## Crip1 – Cysteine-rich protein 1, Mus musculus [P63254] (entries 1 to 175 of 350)

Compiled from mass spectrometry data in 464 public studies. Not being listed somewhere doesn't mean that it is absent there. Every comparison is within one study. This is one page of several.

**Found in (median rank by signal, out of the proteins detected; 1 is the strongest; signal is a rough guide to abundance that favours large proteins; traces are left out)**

- MutuDC cells [rank 63 of 6400 (1 study)]
- middle cerebral artery [rank 30 of 1100 (1 study)]
- marginal zone B cells [rank 93 of 4900 (1 study)]
- splenic marginal zone B cells [rank 94 of 4900 (1 study)]
- gonadal white adipocytes [rank 130 of 7600 (1 study)]
- pancreatic cancer cells [rank 140 of 7100 (1 study)]
- bone marrow inflammatory monocytes [rank 140 of 6700 (1 study)]
- activated splenocytes [rank 120 of 5000 (1 study)]
- peritoneal exudate cells [rank 130 of 4700 (1 study)]
- epididymal white adipose tissue [rank 130 of 4800 (5 studies, 10 to 540)]
- small mesenteric artery [rank 63 of 1100 (1 study)]
- intestine [rank 170 of 7600 (3 studies, 81 to 220)]
- aorta [rank 130 of 4000 (4 studies, 96 to 320)]
- ileum [rank 130 of 3600 (2 studies)]
- circle of Willis [rank 140 of 4000 (1 study)]
- T cells [rank 180 of 6100 (3 studies, 110 to 630)]
- distal colon [rank 180 of 6000 (1 study)]
- cecum [rank 160 of 4200 (1 study)]
- spleen T cells [rank 150 of 3300 (1 study)]
- superior mesenteric artery [rank 130 of 2400 (1 study)]
- brain endothelial cells [rank 190 of 4900 (4 studies, 41 to 850)]
- peritoneal macrophages [rank 230 of 6800 (1 study)]
- CD4+ T cells [rank 220 of 6100 (9 studies, middle half 140 to 280)]
- bone marrow monocytes [rank 180 of 4100 (1 study)]
- thoracic aorta [rank 260 of 7900 (1 study)]
- C2C12 myotubes [rank 180 of 3700 (4 studies, 100 to 1100)]
- J774A.1 cells [rank 240 of 5900 (1 study)]
- subcutaneous white adipose tissue [rank 250 of 6900 (2 studies, 85 to 420)]
- B cells [rank 230 of 4700 (2 studies, 69 to 390)]
- calvaria [rank 230 of 4600 (1 study)]
- proximal colon [rank 270 of 5900 (1 study)]
- pelvis [rank 280 of 6100 (1 study)]
- small intestine [rank 340 of 6900 (1 study)]
- ileum (Mus musculus with Schistosoma mansoni) [rank 140 of 1100 (1 study)]
- Hepa 1-6 cells [rank 300 of 4500 (1 study)]
- forepaw [rank 190 of 1800 (1 study)]
- Paneth cells [rank 320 of 4600 (1 study)]
- colon (Mus musculus with Citrobacter rodentium) [rank 330 of 4700 (1 study)]
- forearm bone [rank 390 of 6400 (1 study)]
- colon [rank 300 of 3400 (11 studies, middle half 250 to 430)]
- spleen [rank 460 of 7500 (9 studies, middle half 250 to 700)]
- Paneth cells (Mus musculus with Salmonella enterica) [rank 380 of 4600 (1 study)]
- thymus [rank 500 of 7800 (3 studies, 210 to 560)]
- stomach [rank 530 of 8000 (2 studies, 390 to 670)]
- paw skin [rank 500 of 6900 (2 studies, 370 to 640)]
- kidney glomerulus [rank 560 of 8800 (1 study)]
- C2C12 cells [rank 470 of 6100 (2 studies, 310 to 630)]
- iKras PDAC cells [rank 440 of 5100 (1 study)]
- glomerulus [rank 420 of 4200 (3 studies, 130 to 1900)]
- intestinal epithelial cells [rank 570 of 7300 (1 study)]
- blood myeloid cells [rank 520 of 6000 (1 study)]
- intestinal crypts [rank 420 of 3800 (2 studies, 130 to 700)]
- skin [rank 350 of 2700 (3 studies, 310 to 770)]
- femur [rank 420 of 3700 (2 studies, 290 to 540)]
- bone marrow stromal cells [rank 190 of 800 (1 study)]
- sperm [rank 450 of 4200 (3 studies, 170 to 690)]
- bone marrow pro/pre-B cells [rank 460 of 4200 (1 study)]
- preMegE bone marrow progenitors [rank 470 of 4200 (1 study)]
- lung [rank 520 of 5000 (19 studies, middle half 320 to 850)]
- pluripotent stem cells [rank 640 of 7000 (1 study)]
- RAW264.7 cells [rank 540 of 5100 (4 studies, 79 to 2200)]
- CD8+ T cells [rank 630 of 6500 (14 studies, middle half 270 to 1500)]
- blood plasma [rank 260 of 1100 (5 studies, 190 to 450)]
- γδT17 cells [rank 610 of 6100 (1 study)]
- spleen B cells [rank 600 of 5900 (2 studies, 280 to 920)]
- intestinal organoids [rank 550 of 4600 (3 studies, 220 to 1500)]
- mast cells [rank 660 of 6600 (1 study)]
- splenic CD4+ T cells [rank 330 of 1700 (1 study)]
- prostate [rank 470 of 3100 (2 studies, 260 to 680)]
- induced regulatory T cells [rank 520 of 3800 (1 study)]
- cardiac outflow tract [rank 670 of 6200 (1 study)]
- gonadal white adipose tissue [rank 280 of 1000 (1 study)]
- renal proximal tubule cells [rank 400 of 2000 (1 study)]
- reticulocytes [rank 450 of 2500 (1 study)]
- small cell lung cancer cells [rank 690 of 5700 (1 study)]
- intestinal juice [rank 180 of 360 (1 study)]
- pre-B cells [rank 520 of 3100 (1 study)]
- cytotoxic T cells [rank 750 of 6600 (5 studies, 530 to 1200)]
- jejunum [rank 690 of 5400 (3 studies, 270 to 720)]
- natural killer cells [rank 650 of 4600 (1 study)]
- leukemia stem cells [rank 760 of 6100 (2 studies, 390 to 1100)]
- macrophages [rank 730 of 5500 (2 studies, 680 to 780)]
- muscle stem cells [rank 760 of 5900 (2 studies, 63 to 1500)]
- splenic red pulp macrophages [rank 800 of 6400 (1 study)]
- blood basophils [rank 610 of 3700 (1 study)]
- skeletal muscle [rank 620 of 3800 (9 studies, middle half 420 to 1200)]
- pericytes [rank 720 of 5000 (1 study)]
- heart left ventricle [rank 540 of 2900 (5 studies, 500 to 3400)]
- colon epithelial cells [rank 700 of 4700 (3 studies, 350 to 1200)]
- visceral adipose tissue [rank 830 of 6300 (2 studies, 220 to 1400)]
- ovary [rank 870 of 6900 (2 studies, 760 to 970)]
- pancreatic ductal adenocarcinoma xenograft (Homo sapiens with Mus musculus) [rank 560 of 2800 (1 study)]
- sublingual gland [rank 680 of 3900 (1 study)]
- right ventricle [rank 790 of 4900 (3 studies, 490 to 900)]
- bone marrow-derived macrophages [rank 810 of 5100 (11 studies, middle half 370 to 1500)]
- preCFU-E bone marrow progenitors [rank 760 of 4400 (1 study)]
- bone marrow-derived dendritic cells [rank 610 of 2900 (2 studies, 550 to 680)]
- muscle-tendon junction [rank 670 of 3400 (1 study)]
- flexor digitorum brevis muscle [rank 470 of 1700 (1 study)]
- cultured microglia [rank 1000 of 7000 (1 study)]
- soleus muscle [rank 730 of 3500 (6 studies, 140 to 1200)]
- pancreatic cancer organoids [rank 910 of 5100 (1 study)]
- colonic mucus [rank 500 of 1500 (1 study)]
- synovial fluid [rank 570 of 2000 (1 study)]
- lineage-negative bone marrow cells [rank 830 of 4000 (1 study)]
- pancreas [rank 1100 of 7000 (3 studies, 240 to 1600)]
- cerebrospinal fluid [rank 580 of 1900 (4 studies, 290 to 730)]
- naive CD8+ T cells [rank 930 of 4700 (2 studies, 790 to 1100)]
- activated B cells [rank 1200 of 7800 (2 studies, 770 to 1600)]
- preosteoclasts [rank 1000 of 5600 (1 study)]
- gastrocnemius muscle [rank 730 of 2700 (5 studies, 310 to 930)]
- calvarial osteoblasts [rank 1000 of 4800 (1 study)]
- sciatic nerve [rank 1200 of 6400 (5 studies, 250 to 1500)]
- left ventricle [rank 1000 of 4800 (5 studies, 560 to 1500)]
- Neuro-2a cells [rank 1100 of 5500 (2 studies, 870 to 1400)]
- tendon [rank 840 of 3000 (2 studies, 700 to 980)]
- tibialis anterior muscle [rank 680 of 1900 (4 studies, 550 to 830)]
- saliva [rank 820 of 2700 (1 study)]
- left atrium [rank 1100 of 5300 (2 studies, 650 to 1600)]
- adipose tissue [rank 1300 of 6500 (1 study)]
- heart [rank 950 of 3500 (28 studies, middle half 680 to 1300)]
- diaphragm [rank 1300 of 6100 (1 study)]
- skin fibroblasts [rank 1200 of 5400 (1 study)]
- pancreatic islets [rank 1400 of 7200 (4 studies, 380 to 2600)]
- quadriceps muscle [rank 900 of 3100 (3 studies, 370 to 1200)]
- extensor digitorum longus muscle [rank 940 of 3400 (2 studies, 860 to 1000)]
- RAW264.7 cells (Mus musculus with Streptococcus suis) [rank 870 of 2800 (1 study)]
- GT1-7 cells [rank 1000 of 3700 (1 study)]
- small intestine epithelium [rank 1100 of 4200 (2 studies, 260 to 1900)]
- microglia [rank 1300 of 6300 (5 studies, 1200 to 3300)]
- osteoclasts [rank 980 of 3400 (1 study)]
- muscle [rank 1000 of 3500 (2 studies, 900 to 1100)]
- glomerular endothelial cells [rank 1100 of 4000 (1 study)]
- bone marrow-derived dendritic cells (Mus musculus with Murine coronavirus) [rank 880 of 2600 (1 study)]
- bone marrow [rank 1300 of 5800 (2 studies, 760 to 1900)]
- hematopoietic progenitor cells [rank 1500 of 6600 (1 study)]
- lung tumor [rank 1300 of 5000 (2 studies, 390 to 2200)]
- lymph node T cells [rank 1500 of 7000 (1 study)]
- glomeruli [rank 1800 of 9700 (1 study)]
- cardiomyocytes [rank 1400 of 5800 (2 studies)]
- hypothalamus [rank 1400 of 6000 (3 studies, 750 to 3600)]
- ascites [rank 710 of 1500 (2 studies, 560 to 870)]
- astrocytes [rank 1600 of 6800 (2 studies, 960 to 2200)]
- right atrium [rank 1400 of 5500 (2 studies, 470 to 2400)]
- neural stem cells [rank 1100 of 3100 (1 study)]
- aortic root [rank 950 of 2400 (1 study)]
- subcutaneous adipose tissue [rank 1500 of 6200 (2 studies, 410 to 2700)]
- bronchoalveolar lavage fluid [rank 640 of 1100 (1 study)]
- bone marrow-derived macrophages (Mus musculus with Mycobacterium avium) [rank 910 of 2100 (1 study)]
- Th2 cells [rank 1700 of 7100 (1 study)]
- E0771 cells [rank 1500 of 6000 (1 study)]
- NSC-34 cells [rank 1600 of 6300 (1 study)]
- Hoxb8-FL cells [rank 1000 of 2600 (1 study)]
- rectus femoris muscle [rank 1100 of 2700 (1 study)]
- submandibular gland [rank 1300 of 3900 (1 study)]
- hematopoietic stem cells [rank 720 of 1200 (1 study)]
- brown adipose tissue [rank 1500 of 5300 (7 studies, 360 to 3100)]
- peripheral nerve [rank 1200 of 2900 (1 study)]
- kidney [rank 1600 of 5200 (17 studies, middle half 900 to 2700)]
- kidney tubules [rank 1800 of 6600 (1 study)]
- hepatocellular carcinoma tumor [rank 730 of 1100 (1 study)]
- cecal contents (microbial community with Mus musculus) [rank 960 of 1800 (1 study)]
- cochlea [rank 810 of 1300 (1 study)]
- olfactory bulb [rank 1600 of 5200 (2 studies, 910 to 2400)]
- dorsal root ganglion [rank 2100 of 8800 (2 studies, 1900 to 2400)]
- liver-recruited macrophages [rank 1600 of 4600 (1 study)]
- lung neutrophils [rank 1500 of 3800 (1 study)]
- spinal cord [rank 1800 of 5400 (2 studies, 1200 to 2400)]
- triceps brachii muscle [rank 1100 of 2000 (1 study)]
- urine [rank 1100 of 2000 (1 study)]
- embryonic stem cells [rank 1700 of 4900 (17 studies, middle half 1500 to 2600)]
- T-cell blasts [rank 1600 of 4100 (1 study)]
- CGR8 cells [rank 1900 of 6000 (1 study)]
- MEF cells [rank 1800 of 5100 (1 study)]
- AML12 cells [rank 1600 of 4100 (3 studies, 490 to 1700)]